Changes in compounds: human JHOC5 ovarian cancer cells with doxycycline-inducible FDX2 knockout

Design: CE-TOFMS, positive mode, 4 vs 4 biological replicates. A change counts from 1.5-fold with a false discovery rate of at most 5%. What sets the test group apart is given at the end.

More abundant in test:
- Inosine  2.5x
- N6,N6,N6-Trimethyllysine  2.3x
- Adenosine  2.1x
- Cytidine  1.6x
- N1-Acetylspermidine  1.6x

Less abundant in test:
- Glutathione  2.9x
- Aspartic acid  2.4x
- Glycerophosphocholine  2.1x
- Taurine  2.1x
- Hypotaurine  2x
- Betaine  2x
- beta-Alanine  1.9x
- gamma-Glutamylcysteine  1.8x
- Phosphorylcholine  1.8x
- Uridine  1.8x
- Proline  1.7x
- Thymidine  1.6x
- 2-Aminoadipic acid  1.6x
- gamma-Butyrobetaine  1.5x
- Trimethylamine N-oxide  1.5x
- Carnitine  1.5x

What differed: FDX2 loss (doxycycline withdrawal for 5 days) vs FDX2 expressed (with doxycycline). FDX2 is a mitochondrial ferredoxin in the core complex that builds iron-sulfur clusters, which many respiratory, DNA-replication and metabolic enzymes need as cofactors. In this JHOC5 ovarian cancer clone the native FDX2 gene was deleted and a doxycycline-driven FDX2 transgene keeps the cells alive. Withdrawing doxycycline for five days removes FDX2, and the cells then enter a senescence-like, p53-dependent growth arrest. Polar metabolites were measured by capillary electrophoresis–mass spectrometry in positive mode and compared with cells kept in doxycycline.

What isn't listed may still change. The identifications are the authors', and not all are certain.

After FDX2 loss, reduced glutathione, its precursor gamma-glutamylcysteine, and the sulfur metabolites taurine and hypotaurine fall. The purine nucleosides inosine and adenosine rise. Only the control cells contained doxycycline, which can itself impair mitochondrial translation, and the cells without FDX2 were arresting, so some changes may reflect growth state rather than iron-sulfur deficiency alone.